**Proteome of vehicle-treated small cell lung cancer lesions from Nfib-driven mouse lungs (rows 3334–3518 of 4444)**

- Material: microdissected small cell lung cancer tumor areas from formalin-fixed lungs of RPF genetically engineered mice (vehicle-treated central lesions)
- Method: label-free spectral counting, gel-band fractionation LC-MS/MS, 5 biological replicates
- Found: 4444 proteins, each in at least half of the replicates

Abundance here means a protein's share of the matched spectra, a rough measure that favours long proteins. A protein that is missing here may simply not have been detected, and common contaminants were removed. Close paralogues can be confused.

- Cenpb, Major centromere autoantigen B [P27790] [24 ppm, seen in 4 of 5]
- Pwwp3a, PWWP domain-containing DNA repair factor 3A [Q6DID5] [24 ppm]
- Hccs, Holocytochrome c-type synthase [P53702] [24 ppm]
- Fgf12/Fgf14/Fgf13, Fibroblast growth factor 12 [P61329] [24 ppm]
- Nudt16, U8 snoRNA-decapping enzyme [Q6P3D0] [24 ppm]
- Arrb2, Beta-arrestin-2 [Q91YI4] [24 ppm]
- Tprg1l, Tumor protein p63-regulated gene 1-like protein [Q9DBS2] [24 ppm]
- Cd44, CD44 antigen [P15379] [24 ppm]
- Vma12, Vacuolar ATPase assembly protein VMA12 [Q5SYH2] [24 ppm]
- Ap1s2, AP-1 complex subunit sigma-2 [Q9DB50] [24 ppm]
- Dnajc19, Mitochondrial import inner membrane translocase subunit TIM14 [Q9CQV7] [24 ppm, seen in 4 of 5]
- Mtx2, Metaxin-2 [O88441] [24 ppm]
- Cracd, Capping protein-inhibiting regulator of actin dynamics [Q5PR69] [24 ppm, seen in 4 of 5]
- Polr2i, DNA-directed RNA polymerase II subunit RPB9 [P60898] [24 ppm, seen in 4 of 5]
- Fxn, Frataxin, mitochondrial [O35943] [24 ppm]
- Mrps35, Small ribosomal subunit protein mS35 [Q8BJZ4] [24 ppm]
- Uck2, Uridine-cytidine kinase 2 [Q99PM9] [24 ppm, seen in 4 of 5]
- Septin1, Septin-1 [P42209] [24 ppm]
- Exosc1, Exosome complex component CSL4 [Q9DAA6] [24 ppm]
- Tsr2, Pre-rRNA-processing protein TSR2 homolog [Q8C8T8] [24 ppm]
- P01636, Ig kappa chain V-V region MOPC 149 [24 ppm]
- Rab6b, Ras-related protein Rab-6B [P61294] [24 ppm]
- Mark2, Serine/threonine-protein kinase MARK2 [Q05512] [24 ppm]
- Commd2, COMM domain-containing protein 2 [Q8BXC6] [24 ppm, seen in 4 of 5]
- Gpkow, G-patch domain and KOW motifs-containing protein [Q56A08] [23 ppm, seen in 4 of 5]
- Plxna2/Plxna4, Plexin-A2 [P70207] [23 ppm]
- Anapc4, Anaphase-promoting complex subunit 4 [Q91W96] [23 ppm]
- Epn2, Epsin-2 [Q8CHU3] [23 ppm, seen in 4 of 5]
- Znf148, Zinc finger protein 148 [Q61624] [23 ppm]
- Derpc, Decreased expression in renal and prostate cancer protein [P0CG14] [23 ppm]
- Map2k7, Dual specificity mitogen-activated protein kinase kinase 7 [Q8CE90] [23 ppm]
- Kctd16, BTB/POZ domain-containing protein KCTD16 [Q5DTY9] [23 ppm]
- Tab1, TGF-beta-activated kinase 1 and MAP3K7-binding protein 1 [Q8CF89] [23 ppm, seen in 4 of 5]
- Ipo8, Importin-8 [Q7TMY7] [23 ppm]
- Lifr, Leukemia inhibitory factor receptor [P42703] [23 ppm]
- Rab9a, Ras-related protein Rab-9A [Q9R0M6] [23 ppm]
- Cdkn1c, Cyclin-dependent kinase inhibitor 1C [P49919] [23 ppm, seen in 4 of 5]
- Mrpl38, Large ribosomal subunit protein mL38 [Q8K2M0] [23 ppm]
- Ttc38, Tetratricopeptide repeat protein 38 [A3KMP2] [23 ppm]
- Hk2, Hexokinase-2 [O08528] [23 ppm, seen in 4 of 5]
- Sh3pxd2b, SH3 and PX domain-containing protein 2B [A2AAY5] [23 ppm, seen in 3 of 5]
- Vcpip1, Deubiquitinating protein VCPIP1 [Q8CDG3] [23 ppm]
- Coro2a, Coronin-2A [Q8C0P5] [23 ppm]
- Dpp7, Dipeptidyl peptidase 2 [Q9ET22] [23 ppm]
- Esam, Endothelial cell-selective adhesion molecule [Q925F2] [23 ppm]
- Zzef1, Zinc finger ZZ-type and EF-hand domain-containing protein 1 [Q5SSH7] [23 ppm]
- Maged1, Melanoma-associated antigen D1 [Q9QYH6] [23 ppm, seen in 4 of 5]
- Scg3, Secretogranin-3 [P47867] [23 ppm]
- Cnpy3, Protein canopy homolog 3 [Q9DAU1] [23 ppm]
- Mrps30, Large ribosomal subunit protein mL65 [Q9D0G0] [23 ppm, seen in 4 of 5]
- Lcn2, Neutrophil gelatinase-associated lipocalin [P11672] [23 ppm, seen in 4 of 5]
- C1qb, Complement C1q subcomponent subunit B [P14106] [23 ppm]
- Tcf4, Transcription factor 4 [Q60722] [23 ppm]
- Pex19, Peroxisomal biogenesis factor 19 [Q8VCI5] [23 ppm, seen in 4 of 5]
- Usp3, Ubiquitin carboxyl-terminal hydrolase 3 [Q91W36] [23 ppm, seen in 4 of 5]
- Svip, Small VCP/p97-interacting protein [Q3UZP4] [23 ppm]
- Eri1, 3'-5' exoribonuclease 1 [Q7TMF2] [23 ppm]
- Nck2, Cytoplasmic protein NCK2 [O55033] [23 ppm]
- Tbrg4, FAST kinase domain-containing protein 4 [Q91YM4] [23 ppm]
- Spp1, Osteopontin [P10923] [23 ppm, seen in 4 of 5]
- Isoc2a, Isochorismatase domain-containing protein 2A [P85094] [23 ppm]
- Slc12a2, Solute carrier family 12 member 2 [P55012] [23 ppm, seen in 4 of 5]
- Adissp, Adipose-secreted signaling protein [Q9D1K7] [23 ppm]
- Abracl, Costars family protein ABRACL [Q4KML4] [23 ppm]
- Fam241b, Protein FAM241B [Q9D882] [23 ppm]
- Epdr1, Mammalian ependymin-related protein 1 [Q99M71] [23 ppm]
- Lamtor5, Ragulator complex protein LAMTOR5 [Q9D1L9] [23 ppm]
- Isy1, Pre-mRNA-splicing factor ISY1 homolog [Q69ZQ2] [23 ppm]
- Diablo, Diablo IAP-binding mitochondrial protein [Q9JIQ3] [23 ppm]
- Surf4, Surfeit locus protein 4 [Q64310] [23 ppm]
- Grcc10, Protein C10 [O35127] [23 ppm]
- Slc44a2, Choline transporter-like protein 2 [Q8BY89] [23 ppm]
- Mrpl21, Large ribosomal subunit protein bL21m [Q9D1N9] [23 ppm]
- Glrx, Glutaredoxin-1 [Q9QUH0] [23 ppm]
- Pex14, Peroxisomal membrane protein PEX14 [Q9R0A0] [23 ppm, seen in 4 of 5]
- Ints2, Integrator complex subunit 2 [Q80UK8] [23 ppm, seen in 4 of 5]
- Scg5, Neuroendocrine protein 7B2 [P12961] [23 ppm]
- Rabgef1, Rab5 GDP/GTP exchange factor [Q9JM13] [23 ppm, seen in 4 of 5]
- Pcbd2, Pterin-4-alpha-carbinolamine dehydratase 2 [Q9CZL5] [23 ppm]
- Pmf1, Polyamine-modulated factor 1 [Q9CPV5] [23 ppm]
- Mrfap1, MORF4 family-associated protein 1 [Q9CQL7] [23 ppm]
- Pik3r4, Phosphoinositide 3-kinase regulatory subunit 4 [Q8VD65] [23 ppm, seen in 4 of 5]
- Ddx49, Probable ATP-dependent RNA helicase DDX49 [Q4FZF3] [23 ppm]
- Slc16a1, Monocarboxylate transporter 1 [P53986] [23 ppm, seen in 4 of 5]
- Chtf18, Chromosome transmission fidelity protein 18 homolog [Q8BIW9] [23 ppm, seen in 4 of 5]
- Acp5, Tartrate-resistant acid phosphatase type 5 [Q05117] [23 ppm]
- Yeats4, YEATS domain-containing protein 4 [Q9CR11] [23 ppm]
- Med24, Mediator of RNA polymerase II transcription subunit 24 [Q99K74] [23 ppm]
- Gins4, DNA replication complex GINS protein SLD5 [Q99LZ3] [23 ppm]
- Acsf2, Medium-chain acyl-CoA ligase ACSF2, mitochondrial [Q8VCW8] [23 ppm, seen in 4 of 5]
- Mre11, Double-strand break repair protein MRE11 [Q61216] [23 ppm, seen in 4 of 5]
- Brd8, Bromodomain-containing protein 8 [Q8R3B7] [23 ppm, seen in 4 of 5]
- Heatr5b, HEAT repeat-containing protein 5B [Q8C547] [23 ppm, seen in 4 of 5]
- Clspn, Claspin [Q80YR7] [23 ppm, seen in 4 of 5]
- Fli1, Friend leukemia integration 1 transcription factor [P26323] [23 ppm, seen in 4 of 5]
- Drap1, Dr1-associated corepressor [Q9D6N5] [23 ppm]
- Cldn3, Claudin-3 [Q9Z0G9] [23 ppm, seen in 4 of 5]
- Max, Protein max [P28574] [23 ppm]
- Cdc40, Pre-mRNA-processing factor 17 [Q9DC48] [23 ppm]
- Synm, Synemin [Q70IV5] [22 ppm, seen in 4 of 5]
- Creld2, Protein disulfide isomerase Creld2 [Q9CYA0] [22 ppm, seen in 4 of 5]
- Dnajb2, DnaJ homolog subfamily B member 2 [Q9QYI5] [22 ppm]
- Ptk7, Inactive tyrosine-protein kinase 7 [Q8BKG3] [22 ppm]
- Slc25a10, Mitochondrial dicarboxylate carrier [Q9QZD8] [22 ppm, seen in 4 of 5]
- Casc3, Protein CASC3 [Q8K3W3] [22 ppm]
- Ahsa2, Activator of 90 kDa heat shock protein ATPase homolog 2 [Q8N9S3] [22 ppm]
- Pwp2, Periodic tryptophan protein 2 homolog [Q8BU03] [22 ppm, seen in 4 of 5]
- Gins1, DNA replication complex GINS protein PSF1 [Q9CZ15] [22 ppm]
- Alkbh5, RNA demethylase ALKBH5 [Q3TSG4] [22 ppm]
- Morc3, MORC family CW-type zinc finger protein 3 [F7BJB9] [22 ppm]
- Isg15, Ubiquitin-like protein ISG15 [Q64339] [22 ppm, seen in 4 of 5]
- Gigyf2, GRB10-interacting GYF protein 2 [Q6Y7W8] [22 ppm]
- Dab2, Disabled homolog 2 [P98078] [22 ppm, seen in 4 of 5]
- Rbis, Ribosomal biogenesis factor [Q0VG62] [22 ppm]
- Bag2, BAG family molecular chaperone regulator 2 [Q91YN9] [22 ppm, seen in 4 of 5]
- Cybc1, Cytochrome b-245 chaperone 1 [Q3TYS2] [22 ppm]
- Pdcl, Phosducin-like protein [Q9DBX2] [22 ppm]
- Tmed1, Transmembrane emp24 domain-containing protein 1 [Q3V009] [22 ppm]
- Wdr46, WD repeat-containing protein 46 [Q9Z0H1] [22 ppm, seen in 4 of 5]
- Jchain, Immunoglobulin J chain [P01592] [22 ppm, seen in 4 of 5]
- Lrrc20, Leucine-rich repeat-containing protein 20 [Q8CI70] [22 ppm]
- Exosc2, Exosome complex component RRP4 [Q8VBV3] [22 ppm]
- Setd2, Histone-lysine N-methyltransferase SETD2 [E9Q5F9] [22 ppm]
- Eya3, Protein phosphatase EYA3 [P97480] [22 ppm]
- Gadd45gip1, Large ribosomal subunit protein mL64 [Q9CR59] [22 ppm]
- Surf6, Surfeit locus protein 6 [P70279] [22 ppm]
- Cactin, Splicing factor Cactin [Q9CS00] [22 ppm]
- Cuedc2, CUE domain-containing protein 2 [Q9CXX9] [22 ppm]
- Utp25, U3 small nucleolar RNA-associated protein 25 homolog [Q8BTT6] [22 ppm, seen in 4 of 5]
- Aftph, Aftiphilin [Q80WT5] [22 ppm, seen in 4 of 5]
- Srgap2/Srgap1, SLIT-ROBO Rho GTPase-activating protein 2 [Q91Z67] [22 ppm, seen in 4 of 5]
- Ttl, Tubulin--tyrosine ligase [P38585] [22 ppm]
- Baz1a, Bromodomain adjacent to zinc finger domain protein 1A [O88379] [22 ppm]
- Fgd3, FYVE, RhoGEF and PH domain-containing protein 3 [O88842] [22 ppm, seen in 4 of 5]
- Dpp9, Dipeptidyl peptidase 9 [Q8BVG4] [22 ppm, seen in 4 of 5]
- Lims1/Lims2, LIM and senescent cell antigen-like-containing domain protein 1 [Q99JW4] [22 ppm, seen in 4 of 5]
- Mtmr9, Myotubularin-related protein 9 [Q9Z2D0] [22 ppm, seen in 4 of 5]
- Snap91, Clathrin coat assembly protein AP180 [Q61548] [22 ppm, seen in 4 of 5]
- Dgkz, Diacylglycerol kinase zeta [Q80UP3] [22 ppm, seen in 4 of 5]
- Arfgap3, ADP-ribosylation factor GTPase-activating protein 3 [Q9D8S3] [22 ppm, seen in 4 of 5]
- Pdlim7, PDZ and LIM domain protein 7 [Q3TJD7] [22 ppm, seen in 4 of 5]
- Srp9, Signal recognition particle 9 kDa protein [P49962] [22 ppm]
- Sdhc, Succinate dehydrogenase cytochrome b560 subunit, mitochondrial [Q9CZB0] [22 ppm, seen in 4 of 5]
- Sh2b1, SH2B adapter protein 1 [Q91ZM2] [22 ppm]
- Fbll1, RNA 2'-O-methyltransferase FBLL1 [Q80WS3] [22 ppm]
- Timm17b, Mitochondrial import inner membrane translocase subunit Tim17-B [Q9Z0V7] [22 ppm]
- Dynlt3, Dynein light chain Tctex-type 3 [P56387] [22 ppm, seen in 4 of 5]
- Spen, Msx2-interacting protein [Q62504] [22 ppm, seen in 4 of 5]
- Mybphl, Myosin-binding protein H-like [Q5FW53] [22 ppm, seen in 4 of 5]
- Commd9, COMM domain-containing protein 9 [Q8K2Q0] [22 ppm]
- D8Ertd738e, Leydig cell tumor 10 kDa protein homolog [Q8R1F0] [22 ppm]
- Mrps26, Small ribosomal subunit protein mS26 [Q80ZS3] [22 ppm]
- Lrrc57, Leucine-rich repeat-containing protein 57 [Q9D1G5] [22 ppm]
- Agap1, Arf-GAP with GTPase, ANK repeat and PH domain-containing protein 1 [Q8BXK8] [22 ppm, seen in 4 of 5]
- Ndufb6, NADH dehydrogenase [ubiquinone] 1 beta subcomplex subunit 6 [Q3UIU2] [22 ppm]
- Parp2, Poly [ADP-ribose] polymerase 2 [O88554] [22 ppm]
- Zyg11b, Protein zyg-11 homolog B [Q3UFS0] [22 ppm, seen in 4 of 5]
- Ubl5, Ubiquitin-like protein 5 [Q9EPV8] [22 ppm]
- Bles03, UPF0696 protein C11orf68 homolog [Q8VD62] [22 ppm]
- Nfyb, Nuclear transcription factor Y subunit beta [P63139] [22 ppm]
- Nsd1, Histone-lysine N-methyltransferase, H3 lysine-36 specific [O88491] [22 ppm, seen in 4 of 5]
- Tbpl1, TATA box-binding protein-like 1 [P62340] [22 ppm]
- Smad1/Smad5, Mothers against decapentaplegic homolog 1 [P70340] [22 ppm, seen in 4 of 5]
- Dner, Delta and Notch-like epidermal growth factor-related receptor [Q8JZM4] [22 ppm]
- Kmt2d, Histone-lysine N-methyltransferase 2D [Q6PDK2] [22 ppm, seen in 4 of 5]
- Mrgbp, MRG/MORF4L-binding protein [Q9DAT2] [22 ppm, seen in 4 of 5]
- Amdhd2, N-acetylglucosamine-6-phosphate deacetylase [Q8JZV7] [22 ppm, seen in 4 of 5]
- Hsd11b1, 11-beta-hydroxysteroid dehydrogenase 1 [P50172] [22 ppm, seen in 4 of 5]
- Chi3l1, Chitinase-3-like protein 1 [Q61362] [22 ppm, seen in 3 of 5]
- Nf1, Neurofibromin [Q04690] [22 ppm, seen in 4 of 5]
- Baiap2, BAR/IMD domain-containing adapter protein 2 [Q8BKX1] [22 ppm, seen in 3 of 5]
- Epx, Eosinophil peroxidase [P49290] [22 ppm, seen in 3 of 5]
- Cdh1/Cdh3, Cadherin-1 [P09803] [22 ppm, seen in 3 of 5]
- Parn, Poly(A)-specific ribonuclease PARN [Q8VDG3] [21 ppm]
- Xpo4, Exportin-4 [Q9ESJ0] [21 ppm, seen in 3 of 5]
- Casq1, Calsequestrin-1 [O09165] [20 ppm]
- Mrpl19, Large ribosomal subunit protein bL19m [Q9D338] [20 ppm, seen in 4 of 5]
- Pde6d, Retinal rod rhodopsin-sensitive cGMP 3',5'-cyclic phosphodiesterase subunit delta [O55057] [20 ppm]
- Golt1b, Vesicle transport protein GOT1B [Q9CR60] [20 ppm]
- Tkfc, Triokinase/FMN cyclase [Q8VC30] [20 ppm]
- Plscr3, Phospholipid scramblase 3 [Q9JIZ9] [20 ppm]
- Mapk15, Mitogen-activated protein kinase 15 [Q80Y86] [20 ppm]
- Dnajc11, DnaJ homolog subfamily C member 11 [Q5U458] [20 ppm, seen in 4 of 5]
- Rybp, RING1 and YY1-binding protein [Q8CCI5] [20 ppm]
- Golm1, Golgi membrane protein 1 [Q91XA2] [20 ppm]